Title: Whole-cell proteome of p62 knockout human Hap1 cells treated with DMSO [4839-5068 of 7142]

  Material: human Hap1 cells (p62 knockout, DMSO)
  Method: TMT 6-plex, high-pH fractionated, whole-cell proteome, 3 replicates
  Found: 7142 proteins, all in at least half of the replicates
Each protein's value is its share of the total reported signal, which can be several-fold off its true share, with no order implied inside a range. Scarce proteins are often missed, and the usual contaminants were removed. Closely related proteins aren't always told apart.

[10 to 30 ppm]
Gene	Description
ABCB8	Mitochondrial potassium channel ATP-binding subunit
ABLIM1	Actin-binding LIM protein 1
ACTR8	Actin-related protein 8
ALX4	Homeobox protein aristaless-like 4
ANAPC4	Anaphase-promoting complex subunit 4
AP1S1	AP-1 complex subunit sigma-1A
APC	Adenomatous polyposis coli protein
ARF1	ADP-ribosylation factor 1
ASB3	Ankyrin repeat and SOCS box protein 3
ATAT1	Alpha-tubulin N-acetyltransferase 1
ATF1	Cyclic AMP-dependent transcription factor ATF-1
ATP5MF	ATP synthase F(0) complex subunit f, mitochondrial
BEND3	BEN domain-containing protein 3
BLOC1S5	Biogenesis of lysosome-related organelles complex 1 subunit 5
BNIP3	BCL2/adenovirus E1B 19 kDa protein-interacting protein 3
BPHL	Serine hydrolase BPHL
BRD7	Bromodomain-containing protein 7
BSDC1	BSD domain-containing protein 1
BTBD1	BTB/POZ domain-containing protein 1
C1GALT1	Glycoprotein-N-acetylgalactosamine 3-beta-galactosyltransferase 1
C2CD4C	C2 calcium-dependent domain-containing protein 4C
C2CD5	C2 domain-containing protein 5
C6orf89	Bombesin receptor-activated protein C6orf89
CAMK1D	Calcium/calmodulin-dependent protein kinase type 1D
CBR4	3-oxoacyl-[acyl-carrier-protein] reductase
CD109	CD109 antigen
CDC25A	M-phase inducer phosphatase 1
CDC7	Cell division cycle 7-related protein kinase
CDYL	Chromodomain Y-like protein
CEP350	Centrosome-associated protein 350
CHUK	Inhibitor of nuclear factor kappa-B kinase subunit alpha
CLDND1	Claudin domain-containing protein 1
CMTM4	CKLF-like MARVEL transmembrane domain-containing protein 4
CNOT11	CCR4-NOT transcription complex subunit 11
COMMD10	COMM domain-containing protein 10
COPS7B	COP9 signalosome complex subunit 7b
COQ3	Ubiquinone biosynthesis O-methyltransferase, mitochondrial
COX14	Cytochrome c oxidase assembly protein COX14
CTDNEP1	CTD nuclear envelope phosphatase 1
CWC25	Pre-mRNA-splicing factor CWC25 homolog
DAB2IP	Disabled homolog 2-interacting protein
DAP	Death-associated protein 1
DERPC	Decreased expression in renal and prostate cancer protein
DESI2	Deubiquitinase DESI2
DNAJB2	DnaJ homolog subfamily B member 2
DOCK1	Dedicator of cytokinesis protein 1
DPH6	Diphthine--ammonia ligase
DUS2	tRNA-dihydrouridine(20) synthase [NAD(P)+]-like
E2F3	Transcription factor E2F3
EDRF1	Erythroid differentiation-related factor 1
EFCAB14	EF-hand calcium-binding domain-containing protein 14
EHBP1L1	EH domain-binding protein 1-like protein 1
ENDOG	Endonuclease G, mitochondrial
ERF	ETS domain-containing transcription factor ERF
ETNK1	Ethanolamine kinase 1
FAM169A	Soluble lamin-associated protein of 75 kDa
FAM8A1	Protein FAM8A1
FBLL1	RNA 2'-O-methyltransferase FBLL1
FBXO5	F-box only protein 5
FEZ1	Fasciculation and elongation protein zeta-1
FIGNL1	Fidgetin-like protein 1
FKBP1B	Peptidyl-prolyl cis-trans isomerase FKBP1B
GAA	Lysosomal alpha-glucosidase
GAS2L3	GAS2-like protein 3
GBE1	1,4-alpha-glucan-branching enzyme
GGA3	ADP-ribosylation factor-binding protein GGA3
GGT1/GGT3P/GGT2P	Glutathione hydrolase 1 proenzyme
GPBP1	Vasculin
GPN3	GPN-loop GTPase 3
GPR107	Protein GPR107
GSE1	Genetic suppressor element 1
GSTCD	Glutathione S-transferase C-terminal domain-containing protein
GTF3A	Transcription factor IIIA
H1-6	Histone H1t
HAUS5	HAUS augmin-like complex subunit 5
HEATR5B	HEAT repeat-containing protein 5B
HIRA	Protein HIRA
HMX3	Homeobox protein HMX3
HOMER3	Homer protein homolog 3
HSPA12A	Heat shock 70 kDa protein 12A
HYCC1	Hyccin
IFT22	Intraflagellar transport protein 22 homolog
IMPA2	Inositol monophosphatase 2
INPP5B	Type II inositol 1,4,5-trisphosphate 5-phosphatase
ITGA5	Integrin alpha-5
JUND	Transcription factor JunD
KANSL1	KAT8 regulatory NSL complex subunit 1
KIF18B	Kinesin-like protein KIF18B
KLHL22	Kelch-like protein 22
KMT2D	Histone-lysine N-methyltransferase 2D
LAGE3	EKC/KEOPS complex subunit LAGE3
LATS1	Serine/threonine-protein kinase LATS1
LIN52	Protein lin-52 homolog
LMBRD1	Lysosomal cobalamin transport escort protein LMBD1
LYSMD2	LysM and putative peptidoglycan-binding domain-containing protein 2
MAF1	Repressor of RNA polymerase III transcription MAF1 homolog
MAFG	Transcription factor MafG
MAN2C1	Alpha-mannosidase 2C1
MAP2K4	Dual specificity mitogen-activated protein kinase kinase 4
MAP2K6	Dual specificity mitogen-activated protein kinase kinase 6
MAP3K7	Mitogen-activated protein kinase kinase kinase 7
MAZ	Myc-associated zinc finger protein
MED9	Mediator of RNA polymerase II transcription subunit 9
MEMO1	Protein MEMO1
MLST8	Target of rapamycin complex subunit LST8
MMADHC	Cobalamin trafficking protein CblD
MOCS2	Molybdopterin synthase catalytic subunit
MRM1	rRNA methyltransferase 1, mitochondrial
MRPL14	Large ribosomal subunit protein uL14m
MRPS18C	Small ribosomal subunit protein bS18m
MRPS21	Small ribosomal subunit protein bS21m
MTM1	Myotubularin
MTMR3	Phosphatidylinositol-3,5-bisphosphate 3-phosphatase MTMR3
NAA30	N-alpha-acetyltransferase 30
NAB2	NGFI-A-binding protein 2
NALF2	NALCN channel auxiliary factor 2
NBN	Nibrin
NBR1	Next to BRCA1 gene 1 protein
NEBL	Nebulette
NFATC2IP	NFATC2-interacting protein
NFIC	Nuclear factor 1 C-type
NFX1	Transcriptional repressor NF-X1
NHSL3	NHS-like protein 3
NIPSNAP3A	Protein NipSnap homolog 3A
NIT1	Deaminated glutathione amidase
NTHL1	Endonuclease III-like protein 1
NXT1	NTF2-related export protein 1
OCLN	Occludin
OGFR	Opioid growth factor receptor
OSBPL2	Oxysterol-binding protein-related protein 2
PAIP2	Polyadenylate-binding protein-interacting protein 2
PANK3	Pantothenate kinase 3
PBX3	Pre-B-cell leukemia transcription factor 3
PDPR	Pyruvate dehydrogenase phosphatase regulatory subunit, mitochondrial
PEX2	Peroxisome biogenesis factor 2
PHKG2	Phosphorylase b kinase gamma catalytic chain, liver/testis isoform
PLXNA3	Plexin-A3
PODXL2	Podocalyxin-like protein 2
POLB	DNA polymerase beta
POLG	DNA polymerase subunit gamma-1
POT1	Protection of telomeres protein 1
PPIC	Peptidyl-prolyl cis-trans isomerase C
PPP2R5C	Serine/threonine-protein phosphatase 2A 56 kDa regulatory subunit gamma isoform
PRKAR2B	cAMP-dependent protein kinase type II-beta regulatory subunit
PRODH	Proline dehydrogenase 1, mitochondrial
PSMF1	Proteasome inhibitor PI31 subunit
PTPN13	Tyrosine-protein phosphatase non-receptor type 13
PURB	Transcriptional regulator protein Pur-beta
PYGO2	Pygopus homolog 2
RAB29	Ras-related protein Rab-7L1
RABEPK	Rab9 effector protein with kelch motifs
RBM23	Probable RNA-binding protein 23
RBM7	RNA-binding protein 7
RBX1	E3 ubiquitin-protein ligase RBX1
RCAN1	Calcipressin-1
RCC1L	RCC1-like G exchanging factor-like protein
RCHY1	RING finger and CHY zinc finger domain-containing protein 1
RDH10	Retinol dehydrogenase 10
RETREG1	Reticulophagy regulator 1
RFXAP	Regulatory factor X-associated protein
RHOF	Rho-related GTP-binding protein RhoF
RMND5A	E3 ubiquitin-protein transferase RMND5A
RNF126	E3 ubiquitin-protein ligase RNF126
RNF141	RING finger protein 141
ROMO1	Reactive oxygen species modulator 1
RRN3	RNA polymerase I-specific transcription initiation factor RRN3
RSBN1	Lysine-specific demethylase 9
RTL8C/RTL8B	Retrotransposon Gag-like protein 8C
SAYSD1	SAYSvFN domain-containing protein 1
SEC22A	Vesicle-trafficking protein SEC22a
SELENOF	Selenoprotein F
SEPTIN10	Septin-10
SFT2D2	Vesicle transport protein SFT2B
SFXN5	Sideroflexin-5
SHB	SH2 domain-containing adapter protein B
SLC11A2	Natural resistance-associated macrophage protein 2
SLC17A5	Sialin
SLC25A32	Solute carrier family 25 member 32
SLC25A40	Mitochondrial glutathione transporter SLC25A40
SLC25A46	Mitochondrial outer membrane protein SLC25A46
SLC38A9	Neutral amino acid transporter 9
SLC43A3	Equilibrative nucleobase transporter 1
SLC7A6	Y+L amino acid transporter 2
SNF8	Vacuolar-sorting protein SNF8
SNX14	Sorting nexin-14
SNX4	Sorting nexin-4
SPIN2B/SPIN2A	Spindlin-2B
SRCAP	Helicase SRCAP
ST7	Suppressor of tumorigenicity 7 protein
STK3	Serine/threonine-protein kinase 3
STK38	Serine/threonine-protein kinase 38
STMN3	Stathmin-3
SURF2	Surfeit locus protein 2
TAF10	Transcription initiation factor TFIID subunit 10
TBC1D13	TBC1 domain family member 13
TBK1	Serine/threonine-protein kinase TBK1
TFE3	Transcription factor E3
TGFB1	Transforming growth factor beta-1 proprotein
TMEM135	Transmembrane protein 135
TMEM222	Transmembrane protein 222
TMEM70	Transmembrane protein 70, mitochondrial
TNFRSF11A	Tumor necrosis factor receptor superfamily member 11A
TPP1	Tripeptidyl-peptidase 1
TPRN	Taperin
TRAPPC1	Trafficking protein particle complex subunit 1
TRAPPC5	Trafficking protein particle complex subunit 5
TRIM27	Zinc finger protein RFP
TRIT1	tRNA dimethylallyltransferase
TSPAN15	Tetraspanin-15
TSR2	Pre-rRNA-processing protein TSR2 homolog
UBE2A	Ubiquitin-conjugating enzyme E2 A
UBE2Z	Ubiquitin-conjugating enzyme E2 Z
UNG	Uracil-DNA glycosylase
UQCC1	Ubiquinol-cytochrome c reductase complex assembly factor 1
UQCC4	Ubiquinol-cytochrome c reductase complex assembly factor 4
VAMP4	Vesicle-associated membrane protein 4
VIPAS39	Spermatogenesis-defective protein 39 homolog
VPS18	Vacuolar protein sorting-associated protein 18 homolog
VPS72	Vacuolar protein sorting-associated protein 72 homolog
VTI1A	Vesicle transport through interaction with t-SNAREs homolog 1A
WDR54	WD repeat-containing protein 54
WIPI2	WD repeat domain phosphoinositide-interacting protein 2
WWP2	NEDD4-like E3 ubiquitin-protein ligase WWP2
YIF1B	Protein YIF1B
YIPF4	Protein YIPF4
ZBED1	E3 SUMO-protein ligase ZBED1
ZDHHC17	Palmitoyltransferase ZDHHC17
ZDHHC18	Palmitoyltransferase ZDHHC18
ZKSCAN1	Zinc finger protein with KRAB and SCAN domains 1
ZNF668	Zinc finger protein 668